## Gluconacetobacter diazotrophicus cpo (Alpha/beta hydrolase, chloride peroxidase)

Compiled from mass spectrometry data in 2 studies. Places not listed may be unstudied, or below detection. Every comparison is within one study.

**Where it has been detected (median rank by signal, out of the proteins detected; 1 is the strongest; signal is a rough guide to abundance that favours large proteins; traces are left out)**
  cultured cells [rank 160 of 690 (1 study)]

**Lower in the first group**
  2.5 mM CoCl2 vs untreated — Gluconacetobacter diazotrophicus PAL5 cells grown to exponential phase — 1.5x (n=3)
  3.5 mM zinc chloride (12 h) vs untreated — Gluconacetobacter diazotrophicus PAL5 cell cultures — 3.6x (n=3)